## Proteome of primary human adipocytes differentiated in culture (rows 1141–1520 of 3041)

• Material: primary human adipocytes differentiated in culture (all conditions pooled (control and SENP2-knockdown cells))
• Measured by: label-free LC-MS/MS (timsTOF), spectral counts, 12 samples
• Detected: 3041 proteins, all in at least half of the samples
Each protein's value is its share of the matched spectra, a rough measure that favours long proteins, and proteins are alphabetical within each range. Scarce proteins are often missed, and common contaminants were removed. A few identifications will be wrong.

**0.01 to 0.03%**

| symbol | description |
| --- | --- |
| ABCB6 | ATP-binding cassette sub-family B member 6 |
| ABHD10 | Palmitoyl-protein thioesterase ABHD10, mitochondrial |
| ABHD5 | 1-acylglycerol-3-phosphate O-acyltransferase ABHD5 |
| ACBD3 | Golgi resident protein GCP60 |
| ACOT13 | Acyl-coenzyme A thioesterase 13 |
| ACP1 | Low molecular weight phosphotyrosine protein phosphatase |
| ACTR10 | Actin-related protein 10 |
| ADD1 | Alpha-adducin |
| ADI1 | Acireductone dioxygenase |
| ADIPOQ | Adiponectin |
| ADK | Adenosine kinase |
| ADSL | Adenylosuccinate lyase |
| AGFG1 | Arf-GAP domain and FG repeat-containing protein 1 |
| AHSA1 | Activator of 90 kDa heat shock protein ATPase homolog 1 |
| AIMP2 | Aminoacyl tRNA synthase complex-interacting multifunctional protein 2 |
| ALG2 | Alpha-1,3/1,6-mannosyltransferase ALG2 |
| ALG5 | Dolichyl-phosphate beta-glucosyltransferase |
| ALYREF | THO complex subunit 4 |
| ANP32A | Acidic leucine-rich nuclear phosphoprotein 32 family member A |
| AP3M1 | AP-3 complex subunit mu-1 |
| APPL2 | DCC-interacting protein 13-beta |
| ARF1 | ADP-ribosylation factor 1 |
| ARF6 | ADP-ribosylation factor 6 |
| ARL1 | ADP-ribosylation factor-like protein 1 |
| ARL6IP5 | PRA1 family protein 3 |
| ARMT1 | Damage-control phosphatase ARMT1 |
| ARPC3 | Actin-related protein 2/3 complex subunit 3 |
| ARPC4 | Actin-related protein 2/3 complex subunit 4 |
| ATL2 | Atlastin-2 |
| ATOX1 | Copper transport protein ATOX1 |
| ATP5MF | ATP synthase F(0) complex subunit f, mitochondrial |
| ATP5MG | ATP synthase F(0) complex subunit g, mitochondrial |
| ATP5MK | ATP synthase F(0) complex subunit k, mitochondrial |
| ATP6V0D1 | V-type proton ATPase subunit d 1 |
| ATP6V1C1 | V-type proton ATPase subunit C 1 |
| ATP6V1E1 | V-type proton ATPase subunit E 1 |
| ATP6V1G1 | V-type proton ATPase subunit G 1 |
| ATPAF1 | ATP synthase mitochondrial F1 complex assembly factor 1 |
| ATXN10 | Ataxin-10 |
| BAG5 | BAG family molecular chaperone regulator 5 |
| BAG6 | Large proline-rich protein BAG6 |
| BANF1 | Barrier-to-autointegration factor |
| BCS1L | Mitochondrial chaperone BCS1 |
| BDH1 | D-beta-hydroxybutyrate dehydrogenase, mitochondrial |
| BLMH | Bleomycin hydrolase |
| BLVRA | Biliverdin reductase A |
| BOLA2 | BolA-like protein 2 |
| BPHL | Serine hydrolase BPHL |
| BTF3 | Transcription factor BTF3 |
| BUB3 | Mitotic checkpoint protein BUB3 |
| C8orf82 | UPF0598 protein C8orf82 |
| CA5B | Carbonic anhydrase 5B, mitochondrial |
| CACNA2D1 | Voltage-dependent calcium channel subunit alpha-2/delta-1 |
| CAPNS1 | Calpain small subunit 1 |
| CASP7 | Caspase-7 |
| CAV2 | Caveolin-2 |
| CBX3 | Chromobox protein homolog 3 |
| CD81 | CD81 antigen |
| CDV3 | Protein CDV3 homolog |
| CES2 | Cocaine esterase |
| CFL2 | Cofilin-2 |
| CIRBP | Cold-inducible RNA-binding protein |
| CKAP5 | Cytoskeleton-associated protein 5 |
| CLIC1 | Chloride intracellular channel protein 1 |
| CLPB | Mitochondrial disaggregase |
| CLPP | ATP-dependent Clp protease proteolytic subunit, mitochondrial |
| CMBL | Carboxymethylenebutenolidase homolog |
| COL18A1 | Collagen alpha-1(XVIII) chain |
| COL3A1 | Collagen alpha-1(III) chain |
| COL4A1 | Collagen alpha-1(IV) chain |
| COPE | Coatomer subunit epsilon |
| COPS7A | COP9 signalosome complex subunit 7a |
| COQ8A | Atypical kinase COQ8A, mitochondrial |
| COX6B1 | Cytochrome c oxidase subunit 6B1 |
| CPPED1 | Serine/threonine-protein phosphatase CPPED1 |
| CPQ | Carboxypeptidase Q |
| CRK | Adapter molecule crk |
| CTSL | Procathepsin L |
| CTSZ | Cathepsin Z |
| CUL3 | Cullin-3 |
| CUL5 | Cullin-5 |
| CYCS | Cytochrome c |
| CYFIP1 | Cytoplasmic FMR1-interacting protein 1 |
| CYP51A1 | Lanosterol 14-alpha demethylase |
| CYRIB | CYFIP-related Rac1 interactor B |
| DCLK1 | Serine/threonine-protein kinase DCLK1 |
| DENR | Density-regulated protein |
| DHRS11 | Dehydrogenase/reductase SDR family member 11 |
| DHRS4 | Dehydrogenase/reductase SDR family member 4 |
| DHX30 | ATP-dependent RNA helicase DHX30 |
| DIABLO | Diablo IAP-binding mitochondrial protein |
| DNAJA3 | DnaJ homolog subfamily A member 3, mitochondrial |
| DPM1 | Dolichol-phosphate mannosyltransferase subunit 1 |
| DRG1 | Developmentally-regulated GTP-binding protein 1 |
| DUSP3 | Dual specificity protein phosphatase 3 |
| DYNC1LI1 | Cytoplasmic dynein 1 light intermediate chain 1 |
| DYNLRB1 | Dynein light chain roadblock-type 1 |
| EEF1B2 | Elongation factor 1-beta |
| EEF1E1 | Eukaryotic translation elongation factor 1 epsilon-1 |
| EFL1 | Elongation factor-like GTPase 1 |
| EIF1 | Eukaryotic translation initiation factor 1 |
| EIF2A | Eukaryotic translation initiation factor 2A |
| EIF2B3 | Translation initiation factor eIF2B subunit gamma |
| EIF2B5 | Translation initiation factor eIF2B subunit epsilon |
| EIF3J | Eukaryotic translation initiation factor 3 subunit J |
| EIF3K | Eukaryotic translation initiation factor 3 subunit K |
| EIF4A2 | Eukaryotic initiation factor 4A-II |
| EIF4A3 | Eukaryotic initiation factor 4A-III |
| EIF5B | Eukaryotic translation initiation factor 5B |
| ELOB | Elongin-B |
| EMD | Emerin |
| EMILIN1 | EMILIN-1 |
| EPB41L2 | Band 4.1-like protein 2 |
| ERLIN1 | Erlin-1 |
| ETHE1 | Persulfide dioxygenase ETHE1, mitochondrial |
| FADS1 | Acyl-CoA (8-3)-desaturase |
| FAM114A1 | Protein NOXP20 |
| FAP | Prolyl endopeptidase FAP |
| FAR1 | Fatty acyl-CoA reductase 1 |
| FDFT1 | Squalene synthase |
| FDPS | Farnesyl pyrophosphate synthase |
| FECH | Ferrochelatase, mitochondrial |
| FIS1 | Mitochondrial fission 1 protein |
| FKBP7 | Peptidyl-prolyl cis-trans isomerase FKBP7 |
| FKBP8 | Peptidyl-prolyl cis-trans isomerase FKBP8 |
| FLOT2 | Flotillin-2 |
| FSTL1 | Follistatin-related protein 1 |
| FYN | Tyrosine-protein kinase Fyn |
| GALM | Galactose mutarotase |
| GBA1 | Lysosomal acid glucosylceramidase |
| GCLM | Glutamate--cysteine ligase regulatory subunit |
| GGCT | Gamma-glutamylcyclotransferase |
| GGH | Gamma-glutamyl hydrolase |
| GHITM | Growth hormone-inducible transmembrane protein |
| GLIPR2 | Golgi-associated plant pathogenesis-related protein 1 |
| GLRX | Glutaredoxin-1 |
| GLRX5 | Glutaredoxin-related protein 5, mitochondrial |
| GM2A | Ganglioside GM2 activator |
| GMPPA | Mannose-1-phosphate guanylyltransferase regulatory subunit alpha |
| GMPPB | Mannose-1-phosphate guanylyltransferase catalytic subunit beta |
| GMPS | GMP synthase [glutamine-hydrolyzing] |
| GNA11 | Guanine nucleotide-binding protein subunit alpha-11 |
| GNG12 | Guanine nucleotide-binding protein G(I)/G(S)/G(O) subunit gamma-12 |
| GNL3 | Guanine nucleotide-binding protein-like 3 |
| GNPNAT1 | Glucosamine 6-phosphate N-acetyltransferase |
| GPX1 | Glutathione peroxidase 1 |
| GPX4 | Phospholipid hydroperoxide glutathione peroxidase GPX4 |
| GRB2 | Growth factor receptor-bound protein 2 |
| GRN | Progranulin |
| GSTZ1 | Maleylacetoacetate isomerase |
| GYG1 | Glycogenin-1 |
| H2AZ1 | Histone H2A.Z |
| H3C1 | Histone H3.1 |
| HACD3 | Very-long-chain (3R)-3-hydroxyacyl-CoA dehydratase 3 |
| HDHD2 | Haloacid dehalogenase-like hydrolase domain-containing protein 2 |
| HDHD5 | Haloacid dehalogenase-like hydrolase domain-containing 5 |
| HEXA | Beta-hexosaminidase subunit alpha |
| HLA-A | HLA class I histocompatibility antigen, A alpha chain |
| HM13 | Signal peptide peptidase |
| HNMT | Histamine N-methyltransferase |
| HNRNPD | Heterogeneous nuclear ribonucleoprotein D0 |
| HNRNPDL | Heterogeneous nuclear ribonucleoprotein D-like |
| HNRNPF | Heterogeneous nuclear ribonucleoprotein F |
| HNRNPH2 | Heterogeneous nuclear ribonucleoprotein H2 |
| HNRNPUL1 | Heterogeneous nuclear ribonucleoprotein U-like protein 1 |
| HSPA4L | Heat shock 70 kDa protein 4L |
| HSPBP1 | Hsp70-binding protein 1 |
| HTT | Huntingtin |
| IBA57 | Iron-sulfur cluster assembly factor IBA57, mitochondrial |
| IDUA | Alpha-L-iduronidase |
| IGF2R | Cation-independent mannose-6-phosphate receptor |
| ITSN1 | Intersectin-1 |
| KCTD12 | BTB/POZ domain-containing protein KCTD12 |
| KGD4 | Alpha-ketoglutarate dehydrogenase component 4 |
| LAMTOR1 | Ragulator complex protein LAMTOR1 |
| LAMTOR5 | Ragulator complex protein LAMTOR5 |
| LARP1 | La-related protein 1 |
| LGALS3BP | Galectin-3-binding protein |
| LIPA | Lysosomal acid lipase/cholesteryl ester hydrolase |
| LMCD1 | LIM and cysteine-rich domains protein 1 |
| LPIN1 | Phosphatidate phosphatase LPIN1 |
| LPP | Lipoma-preferred partner |
| LRPAP1 | Alpha-2-macroglobulin receptor-associated protein |
| MANF | Mesencephalic astrocyte-derived neurotrophic factor |
| MAT2A | S-adenosylmethionine synthase isoform type-2 |
| MAVS | Mitochondrial antiviral-signaling protein |
| MCU | Calcium uniporter protein, mitochondrial |
| MEST | Mesoderm-specific transcript homolog protein |
| METAP1 | Methionine aminopeptidase 1 |
| MIX23 | Protein MIX23 |
| MRPL1 | Large ribosomal subunit protein uL1m |
| MRPL11 | Large ribosomal subunit protein uL11m |
| MRPL12 | Large ribosomal subunit protein bL12m |
| MRPL13 | Large ribosomal subunit protein uL13m |
| MRPL21 | Large ribosomal subunit protein bL21m |
| MRPL22 | Large ribosomal subunit protein uL22m |
| MRPL39 | Large ribosomal subunit protein mL39 |
| MRPL4 | Large ribosomal subunit protein uL4m |
| MRPL45 | Large ribosomal subunit protein mL45 |
| MRPL9 | Large ribosomal subunit protein bL9m |
| MRPS23 | Small ribosomal subunit protein mS23 |
| MRPS25 | Small ribosomal subunit protein mS25 |
| MRPS28 | Small ribosomal subunit protein bS1m |
| MRPS35 | Small ribosomal subunit protein mS35 |
| MT-ND4 | NADH-ubiquinone oxidoreductase chain 4 |
| MTIF2 | Translation initiation factor IF-2, mitochondrial |
| MTOR | Serine/threonine-protein kinase mTOR |
| MYBBP1A | Myb-binding protein 1A |
| MYDGF | Myeloid-derived growth factor |
| NAA15 | N-alpha-acetyltransferase 15, NatA auxiliary subunit |
| NACA | Nascent polypeptide-associated complex subunit alpha, muscle-specific form |
| NADK2 | NAD kinase 2, mitochondrial |
| NAE1 | NEDD8-activating enzyme E1 regulatory subunit |
| NAP1L1 | Nucleosome assembly protein 1-like 1 |
| NAXD | ATP-dependent (S)-NAD(P)H-hydrate dehydratase |
| NAXE | NAD(P)H-hydrate epimerase |
| NBAS | NBAS subunit of NRZ tethering complex |
| NDUFA5 | NADH dehydrogenase [ubiquinone] 1 alpha subcomplex subunit 5 |
| NDUFA6 | NADH dehydrogenase [ubiquinone] 1 alpha subcomplex subunit 6 |
| NDUFB9 | NADH dehydrogenase [ubiquinone] 1 beta subcomplex subunit 9 |
| NDUFS7 | NADH dehydrogenase [ubiquinone] iron-sulfur protein 7, mitochondrial |
| NDUFS8 | NADH dehydrogenase [ubiquinone] iron-sulfur protein 8, mitochondrial |
| NEK9 | Serine/threonine-protein kinase Nek9 |
| NFU1 | NFU1 iron-sulfur cluster scaffold homolog, mitochondrial |
| NIF3L1 | NIF3-like protein 1 |
| NIPSNAP3A | Protein NipSnap homolog 3A |
| NME2 | Nucleoside diphosphate kinase B |
| NPC2 | NPC intracellular cholesterol transporter 2 |
| NRDC | Nardilysin |
| NSUN2 | RNA cytosine C(5)-methyltransferase NSUN2 |
| NT5DC1 | 5'-nucleotidase domain-containing protein 1 |
| NUTF2 | Nuclear transport factor 2 |
| OCIAD1 | OCIA domain-containing protein 1 |
| OSBP | Oxysterol-binding protein 1 |
| OSBPL11 | Oxysterol-binding protein-related protein 11 |
| OTUB1 | Ubiquitin thioesterase OTUB1 |
| OXSM | 3-oxoacyl-[acyl-carrier-protein] synthase, mitochondrial |
| OXSR1 | Serine/threonine-protein kinase OSR1 |
| P0DN76 |  |
| P4HA2 | Prolyl 4-hydroxylase subunit alpha-2 |
| PARVA | Alpha-parvin |
| PCBD1 | Pterin-4-alpha-carbinolamine dehydratase |
| PDCD5 | Programmed cell death protein 5 |
| PDCD6 | Programmed cell death protein 6 |
| PDE12 | 2',5'-phosphodiesterase 12 |
| PDGFRB | Platelet-derived growth factor receptor beta |
| PDK4 | [Pyruvate dehydrogenase (acetyl-transferring)] kinase isozyme 4, mitochondrial |
| PDPR | Pyruvate dehydrogenase phosphatase regulatory subunit, mitochondrial |
| PEA15 | Astrocytic phosphoprotein PEA-15 |
| PFDN5 | Prefoldin subunit 5 |
| PGRMC1 | Membrane-associated progesterone receptor component 1 |
| PHPT1 | 14 kDa phosphohistidine phosphatase |
| PICALM | Phosphatidylinositol-binding clathrin assembly protein |
| PIGS | GPI-anchor transamidase component PIGS |
| PIK3CA | Phosphatidylinositol 4,5-bisphosphate 3-kinase catalytic subunit alpha isoform |
| PIN1 | Peptidyl-prolyl cis-trans isomerase NIMA-interacting 1 |
| PLEKHO2 | Pleckstrin homology domain-containing family O member 2 |
| PLGRKT | Plasminogen receptor (KT) |
| PMVK | Phosphomevalonate kinase |
| PNPO | Pyridoxine-5'-phosphate oxidase |
| POFUT1 | GDP-fucose protein O-fucosyltransferase 1 |
| POGLUT3 | Protein O-glucosyltransferase 3 |
| PPP2R5D | Serine/threonine-protein phosphatase 2A 56 kDa regulatory subunit delta isoform |
| PPP3CA | Protein phosphatase 3 catalytic subunit alpha |
| PPP5C | Serine/threonine-protein phosphatase 5 |
| PREB | Guanine nucleotide-exchange factor SEC12 |
| PRKAA1 | 5'-AMP-activated protein kinase catalytic subunit alpha-1 |
| PRKCD | Protein kinase C delta type |
| PRRC1 | Protein PRRC1 |
| PSMB6 | Proteasome subunit beta type-6 |
| PSMD10 | 26S proteasome non-ATPase regulatory subunit 10 |
| PSMD8 | 26S proteasome non-ATPase regulatory subunit 8 |
| PSME2 | Proteasome activator complex subunit 2 |
| PSME3 | Proteasome activator complex subunit 3 |
| PTGS1 | Prostaglandin G/H synthase 1 |
| PTRH2 | Peptidyl-tRNA hydrolase 2, mitochondrial |
| PYM1 | Partner of Y14 and mago |
| QKI | KH domain-containing RNA-binding protein QKI |
| RAB8A | Ras-related protein Rab-8A |
| RAB9A | Ras-related protein Rab-9A |
| RALA | Ras-related protein Ral-A |
| RDH10 | Retinol dehydrogenase 10 |
| RDH11 | Retinol dehydrogenase 11 |
| RDX | Radixin |
| RPL11 | Large ribosomal subunit protein uL5 |
| RPL14 | Large ribosomal subunit protein eL14 |
| RPL21 | Large ribosomal subunit protein eL21 |
| RPL36 | Large ribosomal subunit protein eL36 |
| RPL38 | Large ribosomal subunit protein eL38 |
| RPLP1 | Large ribosomal subunit protein P1 |
| RPS10 | Small ribosomal subunit protein eS10 |
| RPS19 | Small ribosomal subunit protein eS19 |
| RPS20 | Small ribosomal subunit protein uS10 |
| RPS21 | Small ribosomal subunit protein eS21 |
| RPS24 | Small ribosomal subunit protein eS24 |
| RPS26 | Small ribosomal subunit protein eS26 |
| RPS27 | Small ribosomal subunit protein eS27 |
| RRAGA | Ras-related GTP-binding protein A |
| RSL1D1 | Ribosomal L1 domain-containing protein 1 |
| RTN3 | Reticulon-3 |
| RTRAF | RNA transcription, translation and transport factor protein |
| S100A6 | Protein S100-A6 |
| SAE1 | SUMO-activating enzyme subunit 1 |
| SAFB | Scaffold attachment factor B1 |
| SAR1B | Small COPII coat GTPase SAR1B |
| SARNP | SAP domain-containing ribonucleoprotein |
| SARS2 | Serine--tRNA ligase, mitochondrial |
| SCAMP3 | Secretory carrier-associated membrane protein 3 |
| SCRN1 | Secernin-1 |
| SEC11A | Signal peptidase complex catalytic subunit SEC11A |
| SEC24D | Protein transport protein Sec24D |
| SERPINF1 | Pigment epithelium-derived factor |
| SGSH | N-sulphoglucosamine sulphohydrolase |
| SGTA | Small glutamine-rich tetratricopeptide repeat-containing protein alpha |
| SLC1A5 | Neutral amino acid transporter B(0) |
| SLC25A4 | ADP/ATP translocase 1 |
| SNRPD2 | Small nuclear ribonucleoprotein Sm D2 |
| SNRPD3 | Small nuclear ribonucleoprotein Sm D3 |
| SNTB2 | Beta-2-syntrophin |
| SNX9 | Sorting nexin-9 |
| SPON1 | Spondin-1 |
| SQLE | Squalene monooxygenase |
| SQSTM1 | Sequestosome-1 |
| SRP14 | Signal recognition particle 14 kDa protein |
| SRP54 | Signal recognition particle subunit SRP54 |
| SSR4 | Translocon-associated protein subunit delta |
| ST13 | Hsc70-interacting protein |
| STBD1 | Starch-binding domain-containing protein 1 |
| STK24 | Serine/threonine-protein kinase 24 |
| STK39 | STE20/SPS1-related proline-alanine-rich protein kinase |
| STT3A | Dolichyl-diphosphooligosaccharide--protein glycosyltransferase subunit STT3A |
| STX12 | Syntaxin-12 |
| STX7 | Syntaxin-7 |
| STXBP1 | Syntaxin-binding protein 1 |
| SUPV3L1 | ATP-dependent RNA helicase SUPV3L1, mitochondrial |
| TBRG4 | FAST kinase domain-containing protein 4 |
| TFAM | Transcription factor A, mitochondrial |
| TFG | Protein TFG |
| THY1 | Thy-1 membrane glycoprotein |
| TIGAR | Fructose-2,6-bisphosphatase TIGAR |
| TIMM13 | Mitochondrial import inner membrane translocase subunit Tim13 |
| TIMM50 | Mitochondrial import inner membrane translocase subunit TIM50 |
| TIMM8A | Mitochondrial import inner membrane translocase subunit Tim8 A |
| TJP2 | Tight junction protein 2 |
| TMED7 | Transmembrane emp24 domain-containing protein 7 |
| TMED9 | Transmembrane emp24 domain-containing protein 9 |
| TMEM135 | Transmembrane protein 135 |
| TOM1L2 | TOM1-like protein 2 |
| TOMM22 | Mitochondrial import receptor subunit TOM22 homolog |
| TOR1AIP1 | Torsin-1A-interacting protein 1 |
| TPD52L2 | Tumor protein D54 |
| TPM3 | Tropomyosin alpha-3 chain |
| TPR | Nucleoprotein TPR |
| TPT1 | Translationally-controlled tumor protein |
| TRMT10C | tRNA methyltransferase 10 homolog C |
| TSNAX | Translin-associated protein X |
| TSPO | Translocator protein |
| TTC38 | Tetratricopeptide repeat protein 38 |
| TWF1 | Twinfilin-1 |
| U2AF2 | Splicing factor U2AF 65 kDa subunit |
| UBE2V1 | Ubiquitin-conjugating enzyme E2 variant 1 |
| UBQLN1 | Ubiquilin-1 |
| UBXN1 | UBX domain-containing protein 1 |
| UCHL5 | Ubiquitin carboxyl-terminal hydrolase isozyme L5 |
| UNC45A | Protein unc-45 homolog A |
| UQCRB | Cytochrome b-c1 complex subunit 7 |
| USP24 | Ubiquitin carboxyl-terminal hydrolase 24 |
| VAC14 | Protein VAC14 homolog |
| VAMP3 | Vesicle-associated membrane protein 3 |
| VAMP7 | Vesicle-associated membrane protein 7 |
| VAPB | Vesicle-associated membrane protein-associated protein B/C |
| VBP1 | Prefoldin subunit 3 |
| VPS13C | Intermembrane lipid transfer protein VPS13C |
| VPS29 | Vacuolar protein sorting-associated protein 29 |
| VPS4A | Vacuolar protein sorting-associated protein 4A |
| WASHC4 | WASH complex subunit 4 |
| XPNPEP3 | Xaa-Pro aminopeptidase 3 |
| XPOT | Exportin-T |
| YARS2 | Tyrosine--tRNA ligase, mitochondrial |
| ZMPSTE24 | CAAX prenyl protease 1 homolog |